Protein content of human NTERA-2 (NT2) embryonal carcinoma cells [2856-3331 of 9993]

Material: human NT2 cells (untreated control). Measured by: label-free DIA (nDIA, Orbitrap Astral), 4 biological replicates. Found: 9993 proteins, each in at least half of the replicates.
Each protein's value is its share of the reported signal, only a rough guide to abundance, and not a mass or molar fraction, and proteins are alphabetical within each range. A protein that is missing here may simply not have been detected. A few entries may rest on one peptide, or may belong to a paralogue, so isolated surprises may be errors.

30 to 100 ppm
Acetoacetyl-CoA synthetase (AACS); Mth938 domain-containing protein (AAMDC); Alpha/beta hydrolase domain-containing protein 17A (ABHD17A); 3-ketoacyl-CoA thiolase, peroxisomal (ACAA1); Short/branched chain specific acyl-CoA dehydrogenase, mitochondrial (ACADSB); Actin-related protein 10 (ACTR10); Acylphosphatase-1 (ACYP1); Adenosine deaminase (ADA); Gamma-adducin (ADD3); Androglobin (ADGB); Activity-dependent neuroprotector homeobox protein (ADNP); Activity-dependent neuroprotector homeobox protein 2 (ADNP2); ADP-dependent glucokinase (ADPGK); Afadin (AFDN); N(4)-(beta-N-acetylglucosaminyl)-L-asparaginase (AGA); Protein argonaute-2 (AGO2); Adenylate kinase isoenzyme 5 (AK5); A-kinase anchor protein 8 (AKAP8); Aldehyde dehydrogenase family 16 member A1 (ALDH16A1); Mitochondrial 10-formyltetrahydrofolate dehydrogenase (ALDH1L2); Dolichyl-phosphate beta-glucosyltransferase (ALG5); Dolichyl pyrophosphate Man9GlcNAc2 alpha-1,3-glucosyltransferase (ALG6); Dolichyl pyrophosphate Glc1Man9GlcNAc2 alpha-1,3-glucosyltransferase (ALG8); Amphiphysin (AMPH); Anaphase-promoting complex subunit 2 (ANAPC2); Annexin A4 (ANXA4); AP-3 complex subunit beta-2 (AP3B2); Arginine and glutamate-rich protein 1 (ARGLU1).
Rho guanine nucleotide exchange factor 7 (ARHGEF7); E3 ubiquitin-protein ligase ARIH2 (ARIH2); ADP-ribosylation factor-like protein 2-binding protein (ARL2BP); ADP-ribosylation factor-like protein 6-interacting protein 4 (ARL6IP4); Armadillo repeat-containing X-linked protein 1 (ARMCX1); Armadillo repeat-containing X-linked protein 2 (ARMCX2); Activating signal cointegrator 1 complex subunit 2 (ASCC2); ASNSD1 upstream open reading frame protein (ASDURF); Set1/Ash2 histone methyltransferase complex subunit ASH2 (ASH2L); Aspartyl/asparaginyl beta-hydroxylase (ASPH); Tether containing UBX domain for GLUT4 (ASPSCR1); Argininosuccinate synthase (ASS1); Outer mitochondrial transmembrane helix translocase (ATAD1); Autophagy-related protein 16-1 (ATG16L1); Ubiquitin-like modifier-activating enzyme ATG7 (ATG7); Sodium/potassium-transporting ATPase subunit beta-1 (ATP1B1); Plasma membrane calcium-transporting ATPase 3 (ATP2B3); Lipid droplet-regulating VLDL assembly factor AUP1 (AUP1); BRISC and BRCA1-A complex member 2 (BABAM2); BAG family molecular chaperone regulator 3 (BAG3); Bublin coiled-coil protein (BBLN); Breast cancer anti-estrogen resistance protein 1 (BCAR1); Bcl-2-like protein 13 (BCL2L13); Breakpoint cluster region protein (BCR); Myc box-dependent-interacting protein 1 (BIN1); Biorientation of chromosomes in cell division protein 1-like 1 (BOD1L1); Nucleosome-remodeling factor subunit BPTF (BPTF); Bromodomain-containing protein 3 (BRD3).
BRI3-binding protein (BRI3BP); Protein BRICK1 (BRK1); Bone marrow stromal antigen 2 (BST2); 18S rRNA (guanine-N(7))-methyltransferase (BUD23); C2 domain-containing protein 5 (C2CD5); UPF0488 protein C8orf33 (C8orf33); Calcium/calmodulin-dependent protein kinase type II subunit gamma (CAMK2G); Carnosine N-methyltransferase (CARNMT1); Calpastatin (CAST); Core-binding factor subunit beta (CBFB); Coiled-coil domain-containing protein 25 (CCDC25); Coiled-coil domain-containing protein 43 (CCDC43); G2/mitotic-specific cyclin-B1 (CCNB1); G2/mitotic-specific cyclin-B2 (CCNB2); Copper chaperone for superoxide dismutase (CCS); CD276 antigen (CD276); CD99 antigen (CD99); Cell division cycle protein 16 homolog (CDC16); Cyclin-dependent kinase 4 (CDK4); CDK5 regulatory subunit-associated protein 3 (CDK5RAP3); Cyclin-dependent kinase 7 (CDK7); CDKN2A-interacting protein (CDKN2AIP); Centrosomal protein 43 (CEP43); Chromodomain-helicase-DNA-binding protein 1 (CHD1); Serine/threonine-protein kinase Chk1 (CHEK1); Charged multivesicular body protein 1b (CHMP1B); Charged multivesicular body protein 4a (CHMP4A); Cytosolic iron-sulfur assembly component 2B (CIAO2B).
CLIP-associating protein 2 (CLASP2); Polyribonucleotide 5'-hydroxyl-kinase Clp1 (CLP1); Mitochondrial disaggregase (CLPB); Putative lipid scramblase CLPTM1 (CLPTM1); Lipid scramblase CLPTM1L (CLPTM1L); Clathrin light chain B (CLTB); Coilin (COIL); Collagen alpha-1(XVIII) chain (COL18A1); Cleavage and polyadenylation specificity factor subunit 4 (CPSF4); Cyclic AMP-responsive element-binding protein 1 (CREB1); CREB-binding protein (CREBBP); Rootletin (CROCC); Quinone oxidoreductase-like protein 1 (CRYZL1); Cystatin-C (CST3); RNA polymerase II subunit A C-terminal domain phosphatase (CTDP1); RNA polymerase-associated protein CTR9 homolog (CTR9); Procathepsin L (CTSL); CTTNBP2 N-terminal-like protein (CTTNBP2NL); CWF19-like protein 1 (CWF19L1); Uncharacterized protein CXorf38 (CXorf38); Cytochrome b5 (CYB5A); Cytochrome b-245 light chain (CYBA); CYFIP-related Rac1 interactor A (CYRIA); Cysteine-rich and transmembrane domain-containing protein 1 (CYSTM1); Lipoamide acyltransferase component of branched-chain alpha-keto acid dehydrogenase complex, mitochondrial (DBT); DDB1- and CUL4-associated factor 8 (DCAF8); Serine/threonine-protein kinase DCLK3 (DCLK3); mRNA-decapping enzyme 1B (DCP1B).
Dynactin subunit 5 (DCTN5); Probable ATP-dependent RNA helicase DDX20 (DDX20); ATP-dependent DNA helicase DDX31 (DDX31); Derlin-1 (DERL1); Desumoylating isopeptidase 1 (DESI1); Dehydrogenase/reductase SDR family member 4 (DHRS4); Dehydrogenase/reductase SDR family member 7 (DHRS7); Pre-mRNA-splicing factor ATP-dependent RNA helicase DHX16 (DHX16); DNA methyltransferase 1-associated protein 1 (DMAP1); DnaJ homolog subfamily B member 6 (DNAJB6); DnaJ homolog subfamily C member 11 (DNAJC11); Dedicator of cytokinesis protein 7 (DOCK7); Deoxyhypusine hydroxylase (DOHH); Diphthine methyl ester synthase (DPH5); Dynein light chain 2, cytoplasmic (DYNLL2); Enoyl-CoA delta isomerase 2 (ECI2); Polycomb protein EED (EED); Elongation factor-like GTPase 1 (EFL1); Etoposide-induced protein 2.4 homolog (EI24); Eukaryotic translation initiation factor 1A, X-chromosomal (EIF1AX); Eukaryotic translation initiation factor 4E-binding protein 1 (EIF4EBP1); Elongator complex protein 2 (ELP2); ER membrane protein complex subunit 3 (EMC3); Protein 4.1 (EPB41); Band 4.1-like protein 3 (EPB41L3); Epsin-3 (EPN3); Epiplakin (EPPK1); Endoplasmic reticulum-Golgi intermediate compartment protein 2 (ERGIC2).
Endoplasmic reticulum metallopeptidase 1 (ERMP1); Exocyst complex component 2 (EXOC2); Exocyst complex component 4 (EXOC4); Exocyst complex component 6B (EXOC6B); Exocyst complex component 7 (EXOC7); Exocyst complex component 8 (EXOC8); Exosome complex component RRP46 (EXOSC5); Protein phosphatase EYA3 (EYA3); Oxaloacetate tautomerase FAHD1, mitochondrial (FAHD1); Fanconi anemia group D2 protein (FANCD2); FAST kinase domain-containing protein 2, mitochondrial (FASTKD2); RNA 2'-O-methyltransferase FBLL1 (FBLL1); F-box/LRR-repeat protein 18 (FBXL18); Fermitin family homolog 1 (FERMT1); Peptidyl-prolyl cis-trans isomerase FKBP5 (FKBP5); FLYWCH family member 2 (FLYWCH2); Protein FMC1 homolog (FMC1); Formin-like protein 2 (FMNL2); Ketosamine-3-kinase (FN3KRP); Forkhead box protein K1 (FOXK1); Follistatin-related protein 1 (FSTL1); Gamma-aminobutyric acid receptor-associated protein-like 1 (GABARAPL1); 1,4-alpha-glucan-branching enzyme (GBE1); Grancalcin (GCA); Glutamate--cysteine ligase regulatory subunit (GCLM); Ganglioside-induced differentiation-associated protein 1 (GDAP1); Gem-associated protein 4 (GEMIN4); Growth hormone-inducible transmembrane protein (GHITM).
DNA replication complex GINS protein SLD5 (GINS4); ARF GTPase-activating protein GIT1 (GIT1); Guanine nucleotide-binding protein G(q) subunit alpha (GNAQ); Bifunctional UDP-N-acetylglucosamine 2-epimerase/N-acetylmannosamine kinase (GNE); G patch domain-containing protein 4 (GPATCH4); Glycogen synthase kinase-3 alpha (GSK3A); Gelsolin (GSN); Glutathione S-transferase Mu 1 (GSTM1); Transcription initiation factor IIA subunit 1 (GTF2A1); General transcription factor IIE subunit 1 (GTF2E1); GTP-binding protein 1 (GTPBP1); GTP-binding protein 10 (GTPBP10); 2-hydroxyacyl-CoA lyase 1 (HACL1); HBS1-like protein (HBS1L); Holocytochrome c-type synthase (HCCS); E3 ubiquitin-protein ligase HECTD1 (HECTD1); Probable E3 ubiquitin-protein ligase HECTD4 (HECTD4); High mobility group protein 20A (HMG20A); High mobility group nucleosome-binding domain-containing protein 5 (HMGN5); Heterogeneous nuclear ribonucleoprotein H2 (HNRNPH2); HCLS1-binding protein 3 (HS1BP3); Inactive hydroxysteroid dehydrogenase-like protein 1 (HSDL1); Serine protease HTRA2, mitochondrial (HTRA2); Intraflagellar transport protein 25 homolog (IFT25); Insulin-like growth factor-binding protein 7 (IGFBP7); Immunoglobulin superfamily member 8 (IGSF8); Interleukin-18 (IL18); Inverted formin-2 (INF2).
Phosphatidylinositol 3,4,5-trisphosphate 5-phosphatase 2 (INPPL1); Integrator complex subunit 3 (INTS3); Importin-11 (IPO11); Integrin alpha-2 (ITGA2); Integral membrane protein 2C (ITM2C); BTB/POZ domain-containing protein KCTD12 (KCTD12); Kinesin-like protein KIF13B (KIF13B); Kinesin-like protein KIF15 (KIF15); Kinesin-like protein KIF22 (KIF22); KIF-binding protein (KIFBP); L-2-hydroxyglutarate dehydrogenase, mitochondrial (L2HGDH); Serine beta-lactamase-like protein LACTB, mitochondrial (LACTB); Ladinin-1 (LAD1); Lipopolysaccharide-induced tumor necrosis factor-alpha factor (LITAF); VIP36-like protein (LMAN2L); Lipoma-preferred partner (LPP); Lipopolysaccharide-responsive and beige-like anchor protein (LRBA); Prolow-density lipoprotein receptor-related protein 1 (LRP1); Volume-regulated anion channel subunit LRRC8A (LRRC8A); U6 snRNA-associated Sm-like protein LSm1 (LSM1); LYR motif-containing protein 4 (LYRM4); Leucine zipper transcription factor-like protein 1 (LZTFL1); Protein MAK16 homolog (MAK16); Alpha-mannosidase 2C1 (MAN2C1); Dual specificity mitogen-activated protein kinase kinase 6 (MAP2K6); Mitogen-activated protein kinase kinase kinase kinase 1 (MAP4K1); MAP kinase-activated protein kinase 2 (MAPKAPK2); Myc-associated zinc finger protein (MAZ).
Methylcrotonoyl-CoA carboxylase beta chain, mitochondrial (MCCC2); Mediator of RNA polymerase II transcription subunit 1 (MED1); Protein MEMO1 (MEMO1); Menin (MEN1); tRNA (guanine-N(7)-)-methyltransferase (METTL1); Microfibrillar-associated protein 1 (MFAP1); Uroporphyrinogen-III synthase (Mgu); Transport and Golgi organization protein 1 homolog (MIA3); Migration and invasion enhancer 1 (MIEN1); Mesoderm induction early response protein 1 (MIER1); Methylmalonyl-CoA mutase, mitochondrial (MMUT); ATPase MORC2 (MORC2); Mortality factor 4-like protein 1 (MORF4L1); rRNA methyltransferase 3, mitochondrial (MRM3); Large ribosomal subunit protein uL13m (MRPL13); Large ribosomal subunit protein uL16m (MRPL16); Large ribosomal subunit protein bL27m (MRPL27); Large ribosomal subunit protein bL28m (MRPL28); Large ribosomal subunit protein mL54 (MRPL54); Large ribosomal subunit protein mL63 (MRPL57); Small ribosomal subunit protein mS25 (MRPS25); Large ribosomal subunit protein mL65 (MRPS30); Small ribosomal subunit protein bS6m (MRPS6); NADH-ubiquinone oxidoreductase chain 2 (MT-ND2); 5-formyltetrahydrofolate cyclo-ligase (MTHFS); Poly(A) RNA polymerase, mitochondrial (MTPAP); Metaxin-1 (MTX1); Unconventional myosin-VI (MYO6).
Myopalladin (MYPN); N-alpha-acetyltransferase 20 (NAA20); N-alpha-acetyltransferase 40 (NAA40); Cytoplasmic protein NCK2 (NCK2); NCK-interacting protein with SH3 domain (NCKIPSD); Nuclear receptor coactivator 5 (NCOA5); Protein NDRG2 (NDRG2); NADH dehydrogenase [ubiquinone] 1 alpha subcomplex subunit 11 (NDUFA11); NADH dehydrogenase [ubiquinone] 1 alpha subcomplex subunit 12 (NDUFA12); NADH dehydrogenase [ubiquinone] 1 alpha subcomplex subunit 6 (NDUFA6); NADH dehydrogenase [ubiquinone] 1 alpha subcomplex assembly factor 2 (NDUFAF2); NADH dehydrogenase [ubiquinone] 1 alpha subcomplex assembly factor 3 (NDUFAF3); Adaptin ear-binding coat-associated protein 2 (NECAP2); E3 ubiquitin-protein ligase NEDD4-like (NEDD4L); Notchless protein homolog 1 (NLE1); Nucleoside diphosphate kinase 3 (NME3); NAD(P) transhydrogenase, mitochondrial (NNT); Nucleolar protein 10 (NOL10); 5'-nucleotidase domain-containing protein 1 (NT5DC1); N-terminal Xaa-Pro-Lys N-methyltransferase 1 (NTMT1); Cytosolic Fe-S cluster assembly factor NUBP2 (NUBP2); NudC domain-containing protein 3 (NUDCD3); Diphosphoinositol polyphosphate phosphohydrolase 3-alpha (NUDT10); ADP-ribose pyrophosphatase, mitochondrial (NUDT9); Protein numb homolog (NUMB); Nucleoporin Nup37 (NUP37); Nucleoporin NUP42 (NUP42); Origin recognition complex subunit 2 (ORC2).
Origin recognition complex subunit 3 (ORC3); Osteoclast-stimulating factor 1 (OSTF1); Endoplasmic reticulum protein SC65 (P3H4); Protein PAXX (PAXX); Pyruvate carboxylase, mitochondrial (PC); Phosphoenolpyruvate carboxykinase [GTP], mitochondrial (PCK2); Programmed cell death protein 4 (PDCD4); Retinal rod rhodopsin-sensitive cGMP 3',5'-cyclic phosphodiesterase subunit delta (PDE6D); Pyruvate dehydrogenase protein X component, mitochondrial (PDHX); Pyruvate dehydrogenase phosphatase regulatory subunit, mitochondrial (PDPR); Protein pelota homolog (PELO); Protein PET100 homolog, mitochondrial (PET100); Peroxisomal membrane protein PEX14 (PEX14); 6-phosphofructo-2-kinase/fructose-2,6-bisphosphatase 2 (PFKFB2); Lysine-specific demethylase PHF2 (PHF2); PHD finger protein 23 (PHF23); Phosphatidylinositol-binding clathrin assembly protein (PICALM); GPI-anchor transamidase component PIGT (PIGT); Phosphatidylinositol 4-phosphate 3-kinase C2 domain-containing subunit alpha (PIK3C2A); Phosphoinositide 3-kinase regulatory subunit 4 (PIK3R4); Phosphatidylinositol transfer protein alpha isoform (PITPNA); Presequence protease, mitochondrial (PITRM1); Serine/threonine-protein kinase N2 (PKN2); Pleckstrin homology domain-containing family M member 2 (PLEKHM2); Pleiotropic regulator 1 (PLRG1); Plastin-1 (PLS1); Calcium-independent phospholipase A2-gamma (PNPLA8); Protein O-glucosyltransferase 2 (POGLUT2).
DNA polymerase alpha subunit B (POLA2); DNA polymerase epsilon catalytic subunit A (POLE); DNA-directed RNA polymerase I subunit RPA34 (POLR1G); DNA-directed RNA polymerase III subunit RPC1 (POLR3A); DNA-directed RNA polymerase III subunit RPC3 (POLR3C); Serum paraoxonase/arylesterase 2 (PON2); Ribonuclease P protein subunit p29 (POP4); Liprin-beta-2 (PPFIBP2); Periphilin-1 (PPHLN1); Protein phosphatase 1A (PPM1A); Phostensin (PPP1R18); Serine/threonine-protein phosphatase 2A 55 kDa regulatory subunit B delta isoform (PPP2R2D); Serine/threonine-protein phosphatase 6 catalytic subunit (PPP6C); Peptidylprolyl isomerase domain and WD repeat-containing protein 1 (PPWD1); cAMP-dependent protein kinase catalytic subunit alpha (PRKACA); Protein arginine N-methyltransferase 3 (PRMT3); Proteasome activator complex subunit 4 (PSME4); Proteasome assembly chaperone 3 (PSMG3); Phosphatidylserine synthase 1 (PTDSS1); Prostaglandin F2 receptor negative regulator (PTGFRN); Tyrosine-protein phosphatase non-receptor type 12 (PTPN12); Tyrosine-protein phosphatase non-receptor type 2 (PTPN2); Tyrosine-protein phosphatase non-receptor type 23 (PTPN23); Tyrosine-protein phosphatase non-receptor type 9 (PTPN9); Pumilio homolog 2 (PUM2); Transcriptional activator protein Pur-alpha (PURA); Paxillin (PXN); Queuine tRNA-ribosyltransferase accessory subunit 2 (QTRT2).
Ras-related protein Rab-34 (RAB34); Ras-related protein Rab-4B (RAB4B); Ras-related protein Rab-6D (RAB6D); Rac GTPase-activating protein 1 (RACGAP1); E3 ubiquitin-protein ligase RAD18 (RAD18); Double-strand-break repair protein rad21 homolog (RAD21); Ankycorbin (RAI14); Rap1 GTPase-GDP dissociation stimulator 1 (RAP1GDS1); Ras-related protein Rap-2a (RAP2A); RNA-binding protein 7 (RBM7); REST corepressor 3 (RCOR3); RalBP1-associated Eps domain-containing protein 1 (REPS1); Protein RER1 (RER1); Replication factor C subunit 1 (RFC1); Ribosomal oxygenase 2 (RIOX2); Receptor-interacting serine/threonine-protein kinase 1 (RIPK1); Regulator of microtubule dynamics protein 3 (RMDN3); RecQ-mediated genome instability protein 2 (RMI2); Ribonuclease H2 subunit A (RNASEH2A); Active regulator of SIRT1 (RPS19BP1); Protein S100-A2 (S100A2); Protein SAAL1 (SAAL1); Histone deacetylase complex subunit SAP130 (SAP130); Serine--tRNA ligase, mitochondrial (SARS2); Protein strawberry notch homolog 2 (SBNO2); Selenocysteine lyase (SCLY); Protein scribble homolog (SCRIB); Protein SEC13 homolog (SEC13).
Protein transport protein Sec16A (SEC16A); Septin-8 (SEPTIN8); Splicing factor 3B subunit 5 (SF3B5); 14-3-3 protein sigma (SFN); Sphingosine-1-phosphate lyase 1 (SGPL1); Endophilin-B2 (SH3GLB2); SHC-transforming protein 1 (SHC1); Superkiller complex protein 2 (SKIC2); Superkiller complex protein 3 (SKIC3); SLAIN motif-containing protein 2 (SLAIN2); Monocarboxylate transporter 4 (SLC16A3); Solute carrier family 25 member 16 (SLC25A16); Solute carrier family 2, facilitated glucose transporter member 3 (SLC2A3); Choline transporter-like protein 2 (SLC44A2); Kanadaptin (SLC4A1AP); Ribosome biogenesis protein SLX9 homolog (SLX9); Mothers against decapentaplegic homolog 9 (SMAD9); Synaptosomal-associated protein 29 (SNAP29); Sorting nexin-17 (SNX17); S1 RNA-binding domain-containing protein 1 (SRBD1); Splicing regulatory glutamine/lysine-rich protein 1 (SREK1); SRSF protein kinase 2 (SRPK2); Signal transducing adapter molecule 1 (STAM); Double-stranded RNA-binding protein Staufen homolog 2 (STAU2); Serine/threonine-protein kinase 25 (STK25); Striatin-interacting protein 1 (STRIP1); Striatin-3 (STRN3); Striatin-4 (STRN4).
Syntaxin-12 (STX12); Syntaxin-5 (STX5); Syntaxin-6 (STX6); Syntaxin-binding protein 1 (STXBP1); Switch-associated protein 70 (SWAP70); SUZ RNA-binding domain-containing (SZRD1); Transforming acidic coiled-coil-containing protein 3 (TACC3); Translational activator of cytochrome c oxidase 1 (TACO1); Transcription initiation factor TFIID subunit 9 (TAF9); Serine/threonine-protein kinase TAO1 (TAOK1); Threonine--tRNA ligase, mitochondrial (TARS2); TBC1 domain family member 5 (TBC1D5); Serine/threonine-protein kinase TBK1 (TBK1); F-box-like/WD repeat-containing protein TBL1X (TBL1X); TRPM8 channel-associated factor 1 (TCAF1); Dimethyladenosine transferase 1, mitochondrial (TFB1M); Tuftelin-interacting protein 11 (TFIP11); tRNA (32-2'-O)-methyltransferase regulator THADA (THADA); Transmembrane emp24 domain-containing protein 1 (TMED1); Transmembrane protein 11, mitochondrial (TMEM11); Transmembrane protein 201 (TMEM201); Cell cycle control protein 50A (TMEM30A); Transmembrane protein 41B (TMEM41B); Transmembrane protein 87A (TMEM87A); Tropomyosin beta chain (TPM2); TNF receptor-associated factor 2 (TRAF2); Translocating chain-associated membrane protein 1 (TRAM1); Trafficking protein particle complex subunit 4 (TRAPPC4).
Trafficking protein particle complex subunit 5 (TRAPPC5); Tripartite motif-containing protein 2 (TRIM2); E3 ubiquitin-protein ligase TRIM22 (TRIM22); Cdc42-interacting protein 4 (TRIP10); Triple QxxK/R motif-containing protein (TRIQK); tRNA (guanine(26)-N(2))-dimethyltransferase (TRMT1); tRNA (adenine(58)-N(1))-methyltransferase non-catalytic subunit TRM6 (TRMT6); Transformation/transcription domain-associated protein (TRRAP); Pseudouridylate synthase TRUB1 (TRUB1); TSC22 domain family protein 1 (TSC22D1); Translocator protein (TSPO); Thiosulfate sulfurtransferase (TST); Tetratricopeptide repeat protein 27 (TTC27); Dual specificity protein kinase TTK (TTK); Gamma-tubulin complex component 2 (TUBGCP2); Thioredoxin domain-containing protein 9 (TXNDC9); Ubiquitin-conjugating enzyme E2 B (UBE2B); Ubiquitin-conjugating enzyme E2 G1 (UBE2G1); Ubiquitin-conjugating enzyme E2 H (UBE2H); Ubiquitin-conjugating enzyme E2 Z (UBE2Z); Ubiquitin-protein ligase E3A (UBE3A); Ubiquitin-protein ligase E3C (UBE3C); E3 ubiquitin-protein ligase UBR5 (UBR5); Uracil-DNA glycosylase (UNG); Regulator of nonsense transcripts 2 (UPF2); Ubiquitin carboxyl-terminal hydrolase 24 (USP24); Ubiquitin carboxyl-terminal hydrolase 8 (USP8); Vesicle-associated membrane protein 7 (VAMP7).
Synaptic vesicle membrane protein VAT-1 homolog-like (VAT1L); Vacuolar protein sorting-associated protein 16 homolog (VPS16); Vacuolar protein sorting-associated protein 18 homolog (VPS18); Vacuolar protein-sorting-associated protein 25 (VPS25); Vacuolar protein sorting-associated protein 26B (VPS26B); Vacuolar protein sorting-associated protein 37D (VPS37D); Actin nucleation-promoting factor WASL (WASL); WD repeat and FYVE domain-containing protein 1 (WDFY1); tRNA (guanine-N(7)-)-methyltransferase non-catalytic subunit WDR4 (WDR4); WD repeat-containing protein 44 (WDR44); WD repeat-containing protein 46 (WDR46); Wolframin (WFS1); WAS/WASL-interacting protein family member 1 (WIPF1); YEATS domain-containing protein 4 (YEATS4); Transcriptional repressor protein YY1 (YY1); Zinc finger CCCH domain-containing protein 13 (ZC3H13); Zinc finger CCCH domain-containing protein 18 (ZC3H18); Zinc finger CCCH domain-containing protein 4 (ZC3H4); Zinc finger CCCH domain-containing protein 7B (ZC3H7B); Zinc finger MYM-type protein 2 (ZMYM2); Zinc finger MYM-type protein 3 (ZMYM3); Zinc finger MYM-type protein 4 (ZMYM4); Zinc finger protein 217 (ZNF217); Zinc finger protein 22 (ZNF22); Zinc finger protein 512 (ZNF512); Zinc finger protein 593 (ZNF593); Zinc finger protein 687 (ZNF687); Protein zwilch homolog (ZWILCH).